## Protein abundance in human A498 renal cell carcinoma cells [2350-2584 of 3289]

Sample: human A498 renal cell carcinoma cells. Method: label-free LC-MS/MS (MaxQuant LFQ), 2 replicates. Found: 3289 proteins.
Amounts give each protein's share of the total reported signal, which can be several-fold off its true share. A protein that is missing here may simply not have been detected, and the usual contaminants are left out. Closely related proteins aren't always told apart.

{"gene": "COIL", "description": "Coilin", "amount (ppm)": 14}
{"gene": "LSM6", "description": "U6 snRNA-associated Sm-like protein LSm6", "amount (ppm)": 14}
{"gene": "UBE3A", "description": "Ubiquitin-protein ligase E3A", "amount (ppm)": 14}
{"gene": "FAM83H", "description": "Protein FAM83H", "amount (ppm)": 14}
{"gene": "MAP3K20", "description": "Mitogen-activated protein kinase kinase kinase 20", "amount (ppm)": 14}
{"gene": "IDH3G", "description": "Isocitrate dehydrogenase [NAD] subunit gamma, mitochondrial", "amount (ppm)": 14}
{"gene": "SRP19", "description": "Signal recognition particle 19 kDa protein", "amount (ppm)": 14}
{"gene": "ARL2BP", "description": "ADP-ribosylation factor-like protein 2-binding protein", "amount (ppm)": 14}
{"gene": "OGT", "description": "UDP-N-acetylglucosamine--peptide N-acetylglucosaminyltransferase 110 kDa subunit", "amount (ppm)": 14}
{"gene": "STAU2", "description": "Double-stranded RNA-binding protein Staufen homolog 2", "amount (ppm)": 14}
{"gene": "ZC3H18", "description": "Zinc finger CCCH domain-containing protein 18", "amount (ppm)": 14}
{"gene": "FAHD1", "description": "Oxaloacetate tautomerase FAHD1, mitochondrial", "amount (ppm)": 14}
{"gene": "HAGH", "description": "Hydroxyacylglutathione hydrolase, mitochondrial", "amount (ppm)": 14}
{"gene": "FAF1", "description": "FAS-associated factor 1", "amount (ppm)": 14}
{"gene": "SGPL1", "description": "Sphingosine-1-phosphate lyase 1", "amount (ppm)": 14}
{"gene": "TOR1AIP2", "description": "Torsin-1A-interacting protein 2", "amount (ppm)": 14}
{"gene": "NOP10", "description": "H/ACA ribonucleoprotein complex subunit 3", "amount (ppm)": 14}
{"gene": "ADGRG1", "description": "Adhesion G-protein coupled receptor G1", "amount (ppm)": 14}
{"gene": "DNAJC13", "description": "DnaJ homolog subfamily C member 13", "amount (ppm)": 14}
{"gene": "PFDN4", "description": "Prefoldin subunit 4", "amount (ppm)": 14}
{"gene": "ZC3H11A", "description": "Zinc finger CCCH domain-containing protein 11A", "amount (ppm)": 14}
{"gene": "HMBS", "description": "Porphobilinogen deaminase", "amount (ppm)": 14}
{"gene": "CFAP20", "description": "Cilia- and flagella-associated protein 20", "amount (ppm)": 13}
{"gene": "RDH11", "description": "Retinol dehydrogenase 11", "amount (ppm)": 13}
{"gene": "DHX38", "description": "Pre-mRNA-splicing factor ATP-dependent RNA helicase PRP16", "amount (ppm)": 13}
{"gene": "LYPLA2", "description": "Acyl-protein thioesterase 2", "amount (ppm)": 13}
{"gene": "BRAT1", "description": "Integrator complex assembly factor BRAT1", "amount (ppm)": 13}
{"gene": "DDB2", "description": "DNA damage-binding protein 2", "amount (ppm)": 13}
{"gene": "PIH1D1", "description": "PIH1 domain-containing protein 1", "amount (ppm)": 13}
{"gene": "C11orf68", "description": "UPF0696 protein C11orf68", "amount (ppm)": 13}
{"gene": "ITGA5", "description": "Integrin alpha-5", "amount (ppm)": 13}
{"gene": "AASDHPPT", "description": "L-aminoadipate-semialdehyde dehydrogenase-phosphopantetheinyl transferase", "amount (ppm)": 13}
{"gene": "HSD17B11", "description": "Estradiol 17-beta-dehydrogenase 11", "amount (ppm)": 13}
{"gene": "DNAJC5", "description": "DnaJ homolog subfamily C member 5", "amount (ppm)": 13}
{"gene": "LSM12", "description": "Protein LSM12", "amount (ppm)": 13}
{"gene": "PDPR", "description": "Pyruvate dehydrogenase phosphatase regulatory subunit, mitochondrial", "amount (ppm)": 13}
{"gene": "MOGS", "description": "Mannosyl-oligosaccharide glucosidase", "amount (ppm)": 13}
{"gene": "PDZK1/PDZK1P1", "description": "Na(+)/H(+) exchange regulatory cofactor NHE-RF3", "amount (ppm)": 13}
{"gene": "CEMIP2", "description": "Cell surface hyaluronidase CEMIP2", "amount (ppm)": 13}
{"gene": "GOSR2", "description": "Golgi SNAP receptor complex member 2", "amount (ppm)": 13}
{"gene": "ATP5MK", "description": "ATP synthase F(0) complex subunit k, mitochondrial", "amount (ppm)": 13}
{"gene": "IWS1", "description": "Protein IWS1 homolog", "amount (ppm)": 13}
{"gene": "SURF6", "description": "Surfeit locus protein 6", "amount (ppm)": 13}
{"gene": "ATP5MG", "description": "ATP synthase F(0) complex subunit g, mitochondrial", "amount (ppm)": 13}
{"gene": "NDFIP2", "description": "NEDD4 family-interacting protein 2", "amount (ppm)": 13}
{"gene": "GOLPH3", "description": "Golgi phosphoprotein 3", "amount (ppm)": 13}
{"gene": "MAPRE3", "description": "Microtubule-associated protein RP/EB family member 3", "amount (ppm)": 13}
{"gene": "BICD2/BICD1", "description": "Protein bicaudal D homolog 2", "amount (ppm)": 13}
{"gene": "KIFC3", "description": "Kinesin-like protein KIFC3", "amount (ppm)": 13}
{"gene": "RLIG1", "description": "RNA ligase 1", "amount (ppm)": 13}
{"gene": "CSK/MATK", "description": "Tyrosine-protein kinase CSK", "amount (ppm)": 13}
{"gene": "DTX3L", "description": "E3 ubiquitin-protein ligase DTX3L", "amount (ppm)": 13}
{"gene": "DDX52", "description": "Probable ATP-dependent RNA helicase DDX52", "amount (ppm)": 13}
{"gene": "BLOC1S2", "description": "Biogenesis of lysosome-related organelles complex 1 subunit 2", "amount (ppm)": 13}
{"gene": "NDUFS8", "description": "NADH dehydrogenase [ubiquinone] iron-sulfur protein 8, mitochondrial", "amount (ppm)": 13}
{"gene": "ZNF330", "description": "Zinc finger protein 330", "amount (ppm)": 13}
{"gene": "UTP6", "description": "U3 small nucleolar RNA-associated protein 6 homolog", "amount (ppm)": 13}
{"gene": "PKP3", "description": "Plakophilin-3", "amount (ppm)": 13}
{"gene": "MRPL11", "description": "Large ribosomal subunit protein uL11m", "amount (ppm)": 13}
{"gene": "UBXN4", "description": "UBX domain-containing protein 4", "amount (ppm)": 13}
{"gene": "GEMIN4", "description": "Gem-associated protein 4", "amount (ppm)": 13}
{"gene": "SDF2", "description": "Stromal cell-derived factor 2", "amount (ppm)": 13}
{"gene": "BCAM", "description": "Basal cell adhesion molecule", "amount (ppm)": 13}
{"gene": "AAGAB", "description": "Alpha- and gamma-adaptin-binding protein p34", "amount (ppm)": 13}
{"gene": "KIDINS220", "description": "Kinase D-interacting substrate of 220 kDa", "amount (ppm)": 12}
{"gene": "UQCRQ", "description": "Cytochrome b-c1 complex subunit 8", "amount (ppm)": 12}
{"gene": "SHCBP1", "description": "SHC SH2 domain-binding protein 1", "amount (ppm)": 12}
{"gene": "RAB5B", "description": "Ras-related protein Rab-5B", "amount (ppm)": 12}
{"gene": "ZNF598", "description": "E3 ubiquitin-protein ligase ZNF598", "amount (ppm)": 12}
{"gene": "PTDSS1", "description": "Phosphatidylserine synthase 1", "amount (ppm)": 12}
{"gene": "ABHD12", "description": "Lysophosphatidylserine lipase ABHD12", "amount (ppm)": 12}
{"gene": "ASPSCR1", "description": "Tether containing UBX domain for GLUT4", "amount (ppm)": 12}
{"gene": "AACS", "description": "Acetoacetyl-CoA synthetase", "amount (ppm)": 12}
{"gene": "SMARCA4/SMARCA2", "description": "SWI/SNF-related matrix-associated actin-dependent regulator of chromatin subfamily A member 4", "amount (ppm)": 12}
{"gene": "GMPPB", "description": "Mannose-1-phosphate guanylyltransferase catalytic subunit beta", "amount (ppm)": 12}
{"gene": "KCMF1", "description": "E3 ubiquitin-protein ligase KCMF1", "amount (ppm)": 12}
{"gene": "KIF4A/KIF4B", "description": "Chromosome-associated kinesin KIF4A", "amount (ppm)": 12}
{"gene": "TFPI", "description": "Tissue factor pathway inhibitor", "amount (ppm)": 12}
{"gene": "FIS1", "description": "Mitochondrial fission 1 protein", "amount (ppm)": 12}
{"gene": "RER1", "description": "Protein RER1", "amount (ppm)": 12}
{"gene": "RTF1", "description": "RNA polymerase-associated protein RTF1 homolog", "amount (ppm)": 12}
{"gene": "GRAMD1A", "description": "Protein Aster-A", "amount (ppm)": 12}
{"gene": "IST1", "description": "IST1 homolog", "amount (ppm)": 12}
{"gene": "CDC42EP4", "description": "Cdc42 effector protein 4", "amount (ppm)": 12}
{"gene": "NUDT9", "description": "ADP-ribose pyrophosphatase, mitochondrial", "amount (ppm)": 12}
{"gene": "OXSR1", "description": "Serine/threonine-protein kinase OSR1", "amount (ppm)": 12}
{"gene": "TCAF1", "description": "TRPM8 channel-associated factor 1", "amount (ppm)": 12}
{"gene": "RIF1", "description": "Telomere-associated protein RIF1", "amount (ppm)": 12}
{"gene": "PCM1", "description": "Pericentriolar material 1 protein", "amount (ppm)": 12}
{"gene": "UHRF1", "description": "E3 ubiquitin-protein ligase UHRF1", "amount (ppm)": 12}
{"gene": "FDFT1", "description": "Squalene synthase", "amount (ppm)": 12}
{"gene": "EIF1AD", "description": "Probable RNA-binding protein EIF1AD", "amount (ppm)": 12}
{"gene": "OSBPL3", "description": "Oxysterol-binding protein-related protein 3", "amount (ppm)": 11}
{"gene": "ATP13A1", "description": "Endoplasmic reticulum transmembrane helix translocase", "amount (ppm)": 11}
{"gene": "MRPS12", "description": "Small ribosomal subunit protein uS12m", "amount (ppm)": 11}
{"gene": "SDHB", "description": "Succinate dehydrogenase [ubiquinone] iron-sulfur subunit, mitochondrial", "amount (ppm)": 11}
{"gene": "EIF2B4", "description": "Translation initiation factor eIF2B subunit delta", "amount (ppm)": 11}
{"gene": "ARMC6", "description": "Armadillo repeat-containing protein 6", "amount (ppm)": 11}
{"gene": "EDC3", "description": "Enhancer of mRNA-decapping protein 3", "amount (ppm)": 11}
{"gene": "AKAP13", "description": "A-kinase anchor protein 13", "amount (ppm)": 11}
{"gene": "ETHE1", "description": "Persulfide dioxygenase ETHE1, mitochondrial", "amount (ppm)": 11}
{"gene": "TGOLN2", "description": "Trans-Golgi network integral membrane protein 2", "amount (ppm)": 11}
{"gene": "YTHDF1", "description": "YTH domain-containing family protein 1", "amount (ppm)": 11}
{"gene": "WTAP", "description": "Pre-mRNA-splicing regulator WTAP", "amount (ppm)": 11}
{"gene": "PSME4", "description": "Proteasome activator complex subunit 4", "amount (ppm)": 11}
{"gene": "RTN3", "description": "Reticulon-3", "amount (ppm)": 11}
{"gene": "TBCD", "description": "Tubulin-specific chaperone D", "amount (ppm)": 11}
{"gene": "RIN1", "description": "Ras and Rab interactor 1", "amount (ppm)": 11}
{"gene": "TTYH3", "description": "Protein tweety homolog 3", "amount (ppm)": 11}
{"gene": "OSMR", "description": "Oncostatin-M-specific receptor subunit beta", "amount (ppm)": 11}
{"gene": "PEX19", "description": "Peroxisomal biogenesis factor 19", "amount (ppm)": 11}
{"gene": "EIF2B5", "description": "Translation initiation factor eIF2B subunit epsilon", "amount (ppm)": 11}
{"gene": "SAMD9", "description": "Sterile alpha motif domain-containing protein 9", "amount (ppm)": 11}
{"gene": "NELFA", "description": "Negative elongation factor A", "amount (ppm)": 11}
{"gene": "FN3KRP", "description": "Ketosamine-3-kinase", "amount (ppm)": 11}
{"gene": "DDX20", "description": "Probable ATP-dependent RNA helicase DDX20", "amount (ppm)": 11}
{"gene": "EGLN1/EGLN3", "description": "Egl nine homolog 1", "amount (ppm)": 11}
{"gene": "ASCC3", "description": "Activating signal cointegrator 1 complex subunit 3", "amount (ppm)": 11}
{"gene": "DAD1", "description": "Dolichyl-diphosphooligosaccharide--protein glycosyltransferase subunit DAD1", "amount (ppm)": 11}
{"gene": "KYAT3", "description": "Kynurenine--oxoglutarate transaminase 3", "amount (ppm)": 11}
{"gene": "ZC3H14", "description": "Zinc finger CCCH domain-containing protein 14", "amount (ppm)": 11}
{"gene": "SLC35F6", "description": "Solute carrier family 35 member F6", "amount (ppm)": 11}
{"gene": "AMDHD2", "description": "N-acetylglucosamine-6-phosphate deacetylase", "amount (ppm)": 11}
{"gene": "LSM1", "description": "U6 snRNA-associated Sm-like protein LSm1", "amount (ppm)": 11}
{"gene": "HARS2", "description": "Histidine--tRNA ligase, mitochondrial", "amount (ppm)": 11}
{"gene": "TRAPPC3", "description": "Trafficking protein particle complex subunit 3", "amount (ppm)": 11}
{"gene": "ZPR1", "description": "Zinc finger protein ZPR1", "amount (ppm)": 11}
{"gene": "NDUFS2", "description": "NADH dehydrogenase [ubiquinone] iron-sulfur protein 2, mitochondrial", "amount (ppm)": 11}
{"gene": "NOL10", "description": "Nucleolar protein 10", "amount (ppm)": 11}
{"gene": "PDHX", "description": "Pyruvate dehydrogenase protein X component, mitochondrial", "amount (ppm)": 11}
{"gene": "SEC11A", "description": "Signal peptidase complex catalytic subunit SEC11A", "amount (ppm)": 11}
{"gene": "TP53I3", "description": "Quinone oxidoreductase PIG3", "amount (ppm)": 11}
{"gene": "DDX10", "description": "Probable ATP-dependent RNA helicase DDX10", "amount (ppm)": 11}
{"gene": "STAG2/STAG3/STAG1", "description": "Cohesin subunit SA-2", "amount (ppm)": 11}
{"gene": "PAX8/PAX5", "description": "Paired box protein Pax-8", "amount (ppm)": 11}
{"gene": "THUMPD3", "description": "tRNA (guanine(6)-N(2))-methyltransferase THUMP3", "amount (ppm)": 11}
{"gene": "EMC8", "description": "ER membrane protein complex subunit 8", "amount (ppm)": 11}
{"gene": "ABCC1/ABCC3", "description": "Multidrug resistance-associated protein 1", "amount (ppm)": 11}
{"gene": "DENND10/DENND10P1", "description": "DENN domain-containing protein 10", "amount (ppm)": 11}
{"gene": "TRMT1L", "description": "tRNA (guanine(27)-N(2))-dimethyltransferase", "amount (ppm)": 11}
{"gene": "SACM1L", "description": "Phosphatidylinositol-3-phosphatase SAC1", "amount (ppm)": 11}
{"gene": "MCCC1", "description": "Methylcrotonoyl-CoA carboxylase subunit alpha, mitochondrial", "amount (ppm)": 11}
{"gene": "LAPTM4B", "description": "Lysosomal-associated transmembrane protein 4B", "amount (ppm)": 11}
{"gene": "HBS1L", "description": "HBS1-like protein", "amount (ppm)": 11}
{"gene": "PTGFRN", "description": "Prostaglandin F2 receptor negative regulator", "amount (ppm)": 10}
{"gene": "C1QL1/C1QL3/C1QL2", "description": "C1q-related factor", "amount (ppm)": 10}
{"gene": "CPT1A", "description": "Carnitine O-palmitoyltransferase 1, liver isoform", "amount (ppm)": 10}
{"gene": "DYNLL2", "description": "Dynein light chain 2, cytoplasmic", "amount (ppm)": 10}
{"gene": "PDS5B", "description": "Sister chromatid cohesion protein PDS5 homolog B", "amount (ppm)": 10}
{"gene": "HGD", "description": "Homogentisate 1,2-dioxygenase", "amount (ppm)": 10}
{"gene": "MRPS34", "description": "Small ribosomal subunit protein mS34", "amount (ppm)": 10}
{"gene": "MRPL43", "description": "Large ribosomal subunit protein mL43", "amount (ppm)": 10}
{"gene": "STK10", "description": "Serine/threonine-protein kinase 10", "amount (ppm)": 10}
{"gene": "RBM19", "description": "Probable RNA-binding protein 19", "amount (ppm)": 10}
{"gene": "LPCAT1", "description": "Lysophosphatidylcholine acyltransferase 1", "amount (ppm)": 10}
{"gene": "RRAS", "description": "Ras-related protein R-Ras", "amount (ppm)": 10}
{"gene": "RBMS1/RBMS3", "description": "RNA-binding motif, single-stranded-interacting protein 1", "amount (ppm)": 10}
{"gene": "SLC25A12", "description": "Electrogenic aspartate/glutamate antiporter SLC25A12, mitochondrial", "amount (ppm)": 10}
{"gene": "EXOSC6", "description": "Exosome complex component MTR3", "amount (ppm)": 10}
{"gene": "PDE12", "description": "2',5'-phosphodiesterase 12", "amount (ppm)": 10}
{"gene": "SH3GLB2", "description": "Endophilin-B2", "amount (ppm)": 10}
{"gene": "NCSTN", "description": "Nicastrin", "amount (ppm)": 10}
{"gene": "SEC24B", "description": "Protein transport protein Sec24B", "amount (ppm)": 10}
{"gene": "GTPBP1", "description": "GTP-binding protein 1", "amount (ppm)": 10}
{"gene": "LAPTM4A", "description": "Lysosomal-associated transmembrane protein 4A", "amount (ppm)": 10}
{"gene": "CHMP2A", "description": "Charged multivesicular body protein 2a", "amount (ppm)": 10}
{"gene": "MRPL24", "description": "Large ribosomal subunit protein uL24m", "amount (ppm)": 10}
{"gene": "ENSA", "description": "Alpha-endosulfine", "amount (ppm)": 10}
{"gene": "PLS1", "description": "Plastin-1", "amount (ppm)": 10}
{"gene": "EIF2B2", "description": "Translation initiation factor eIF2B subunit beta", "amount (ppm)": 10}
{"gene": "MEPCE", "description": "7SK snRNA methylphosphate capping enzyme", "amount (ppm)": 10}
{"gene": "OPTN", "description": "Optineurin", "amount (ppm)": 10}
{"gene": "GNL2", "description": "Nucleolar GTP-binding protein 2", "amount (ppm)": 9.9}
{"gene": "PIR", "description": "Pirin", "amount (ppm)": 9.9}
{"gene": "NUDT19", "description": "Acyl-coenzyme A diphosphatase NUDT19", "amount (ppm)": 9.9}
{"gene": "MTHFD1L", "description": "Monofunctional C1-tetrahydrofolate synthase, mitochondrial", "amount (ppm)": 9.9}
{"gene": "CES2", "description": "Cocaine esterase", "amount (ppm)": 9.9}
{"gene": "MRPL45", "description": "Large ribosomal subunit protein mL45", "amount (ppm)": 9.9}
{"gene": "RTCA", "description": "RNA 3'-terminal phosphate cyclase", "amount (ppm)": 9.8}
{"gene": "MMGT1", "description": "ER membrane protein complex subunit 5", "amount (ppm)": 9.8}
{"gene": "PSMG3", "description": "Proteasome assembly chaperone 3", "amount (ppm)": 9.8}
{"gene": "DDRGK1", "description": "DDRGK domain-containing protein 1", "amount (ppm)": 9.8}
{"gene": "LAMTOR4", "description": "Ragulator complex protein LAMTOR4", "amount (ppm)": 9.8}
{"gene": "TIMM8B", "description": "Mitochondrial import inner membrane translocase subunit Tim8 B", "amount (ppm)": 9.8}
{"gene": "PC", "description": "Pyruvate carboxylase, mitochondrial", "amount (ppm)": 9.7}
{"gene": "COX17", "description": "Cytochrome c oxidase copper chaperone", "amount (ppm)": 9.7}
{"gene": "DHRS3", "description": "Short-chain dehydrogenase/reductase 3", "amount (ppm)": 9.7}
{"gene": "BCAP29", "description": "B-cell receptor-associated protein 29", "amount (ppm)": 9.7}
{"gene": "ELOVL5", "description": "Very long chain fatty acid elongase 5", "amount (ppm)": 9.7}
{"gene": "HSPB8", "description": "Heat shock protein beta-8", "amount (ppm)": 9.7}
{"gene": "TRIM33", "description": "E3 ubiquitin-protein ligase TRIM33", "amount (ppm)": 9.7}
{"gene": "ALDH3A2/ALDH3A1", "description": "Aldehyde dehydrogenase family 3 member A2", "amount (ppm)": 9.7}
{"gene": "XPO5", "description": "Exportin-5", "amount (ppm)": 9.6}
{"gene": "CCDC50", "description": "Coiled-coil domain-containing protein 50", "amount (ppm)": 9.6}
{"gene": "UBE2T", "description": "Ubiquitin-conjugating enzyme E2 T", "amount (ppm)": 9.6}
{"gene": "FHL3", "description": "Four and a half LIM domains protein 3", "amount (ppm)": 9.6}
{"gene": "RAB9A/RAB9B", "description": "Ras-related protein Rab-9A", "amount (ppm)": 9.6}
{"gene": "LIG1", "description": "DNA ligase 1", "amount (ppm)": 9.6}
{"gene": "PIK3R4", "description": "Phosphoinositide 3-kinase regulatory subunit 4", "amount (ppm)": 9.5}
{"gene": "RBM22", "description": "Pre-mRNA-splicing factor RBM22", "amount (ppm)": 9.5}
{"gene": "ARIH1", "description": "E3 ubiquitin-protein ligase ARIH1", "amount (ppm)": 9.5}
{"gene": "HSPA2", "description": "Heat shock-related 70 kDa protein 2", "amount (ppm)": 9.5}
{"gene": "WDR46", "description": "WD repeat-containing protein 46", "amount (ppm)": 9.5}
{"gene": "DNAAF10", "description": "Dynein axonemal assembly factor 10", "amount (ppm)": 9.5}
{"gene": "CHLSN", "description": "Protein cholesin", "amount (ppm)": 9.5}
{"gene": "COMMD8", "description": "COMM domain-containing protein 8", "amount (ppm)": 9.5}
{"gene": "NDUFB11", "description": "NADH dehydrogenase [ubiquinone] 1 beta subcomplex subunit 11, mitochondrial", "amount (ppm)": 9.4}
{"gene": "ELP2", "description": "Elongator complex protein 2", "amount (ppm)": 9.4}
{"gene": "GALK2", "description": "N-acetylgalactosamine kinase", "amount (ppm)": 9.4}
{"gene": "KIF2C", "description": "Kinesin-like protein KIF2C", "amount (ppm)": 9.4}
{"gene": "SLFN5", "description": "Schlafen family member 5", "amount (ppm)": 9.4}
{"gene": "F11R", "description": "Junctional adhesion molecule A", "amount (ppm)": 9.4}
{"gene": "PPP1R2/PPP1R2B", "description": "Protein phosphatase inhibitor 2", "amount (ppm)": 9.4}
{"gene": "APOL1", "description": "Apolipoprotein L1", "amount (ppm)": 9.4}
{"gene": "NFU1", "description": "NFU1 iron-sulfur cluster scaffold homolog, mitochondrial", "amount (ppm)": 9.3}
{"gene": "MAPK14", "description": "Mitogen-activated protein kinase 14", "amount (ppm)": 9.3}
{"gene": "TSEN34", "description": "tRNA-splicing endonuclease subunit Sen34", "amount (ppm)": 9.3}
{"gene": "AGO2", "description": "Protein argonaute-2", "amount (ppm)": 9.3}
{"gene": "EXOSC10", "description": "Exosome complex component 10", "amount (ppm)": 9.3}
{"gene": "YY1/ZFP42", "description": "Transcriptional repressor protein YY1", "amount (ppm)": 9.2}
{"gene": "NDUFV3", "description": "NADH dehydrogenase [ubiquinone] flavoprotein 3, mitochondrial", "amount (ppm)": 9.2}
{"gene": "CHM", "description": "Rab proteins geranylgeranyltransferase component A 1", "amount (ppm)": 9.2}
{"gene": "RRP9", "description": "U3 small nucleolar RNA-interacting protein 2", "amount (ppm)": 9.2}
{"gene": "PTPN14", "description": "Tyrosine-protein phosphatase non-receptor type 14", "amount (ppm)": 9.2}
{"gene": "AKT1S1", "description": "Proline-rich AKT1 substrate 1", "amount (ppm)": 9.1}
{"gene": "DPP9", "description": "Dipeptidyl peptidase 9", "amount (ppm)": 9.1}
{"gene": "FAM136A", "description": "Protein FAM136A", "amount (ppm)": 9.1}
{"gene": "XAB2", "description": "Pre-mRNA-splicing factor SYF1", "amount (ppm)": 9.1}
{"gene": "DDAH2", "description": "Putative hydrolase DDAH2", "amount (ppm)": 9.1}
{"gene": "AGPS", "description": "Alkyldihydroxyacetonephosphate synthase, peroxisomal", "amount (ppm)": 9.1}
{"gene": "UTRN", "description": "Utrophin", "amount (ppm)": 9}
{"gene": "ADISSP", "description": "Adipose-secreted signaling protein", "amount (ppm)": 9}
{"gene": "CARD10", "description": "Caspase recruitment domain-containing protein 10", "amount (ppm)": 9}
{"gene": "NDUFB7", "description": "NADH dehydrogenase [ubiquinone] 1 beta subcomplex subunit 7", "amount (ppm)": 9}
{"gene": "SUPT6H", "description": "Transcription elongation factor SPT6", "amount (ppm)": 9}